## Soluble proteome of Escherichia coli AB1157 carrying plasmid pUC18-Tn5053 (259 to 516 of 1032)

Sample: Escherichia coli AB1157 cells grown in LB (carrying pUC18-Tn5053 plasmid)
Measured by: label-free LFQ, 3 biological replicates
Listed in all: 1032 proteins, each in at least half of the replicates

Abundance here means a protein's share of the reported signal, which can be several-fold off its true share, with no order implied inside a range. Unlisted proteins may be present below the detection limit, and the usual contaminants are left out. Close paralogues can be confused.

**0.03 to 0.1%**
accD
add
aphA
arcA
aroG
artI
aspA
atpC
azoR
bcp
bglA
cysB
ddlA
deaD
dhaK
dksA
eda
fabZ
fldA
frmA
fruB
gadB
galF
galM
galT
galU
gatZ
gdhA
ghrB
glyQ
gshA
gshB
hemB
hisJ
hscA
hslV
iscU
kdsA
ldhA
lepA
maeA
manA
metK
minD
modA
moeA
murA
nagA
nagB
nfuA
nuoF
nuoG
nusG
ompF
ompT
ompX
pdxB
pepP
pfkA
phoP
pmbA
potD
ppnN
proQ
recA
rfbA
ribC
rne
rpiA
rplY
rpmE
rpoD
rpsF
rpsN
skp
sseA
tdh
thrA
tpiA
trxA
uidA
uspA
ybiS
ybiT
ycaO
yeeN
yfbU
yncE
yqhD
yrdA

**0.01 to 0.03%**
acs
acuI
amn
aroA
aroK
asnB
atpG
bamA
bglX
clpA
cpdB
crp
cspD
cyoA
cysN
cysP
dadA
dapB
dcp
ddlB
def
degQ
der
dnaJ
dnaN
dppA
dps
dsbA
dxs
erpA
fbaB
fdhE
fdoG
ffh
fis
flgD
fmt
folC
folD
folX
fre
fruK
ftsH
ghrA
glcB
glgC
glk
glmU
glnB
gloC
glpQ
gltD
gltI
gor
grxD
guaC
hchA
hdhA
hns
hsdM
hslO
hupB
iadA
ilvC
iscA
ispG
kdgR
kdsB
lamB
ligA
lipA
lolA
lpp
lpxD
lrp
manX
menB
metH
metQ
mfd
mgsA
mlaC
mnmA
mnmG
mpl
mrp
mukB
murE
nanA
narG
narL
ndh
nemA
nfsA
nrdB
nudK
obgE
ompR
osmY
panB
panC
panD
pdxH
pdxJ
pepA
pgl
prc
prmB
pstS
purU
pyrH
qorA
rdgC
rhlB
ribB
rlmI
rluB
rluD
rnr
rpe
rph
rplR
rplW
rpmA
rpsT
rraA
rsgA
sdaA
sdaB
secD
selD
seqA
slyB
solA
speB
tas
tdk
tgt
thiI
thyA
tldD
trhP
trmA
trmJ
trpS
truD
tsaD
tyrB
ubiE
usg
ushA
xthA
ybgI
ybiB
ydfG
ydjA
yeaD
yebC
yeiP
yejK
yfeX
yfiF
yggS
yhhX
yhjJ
yicC
yidA
yoaB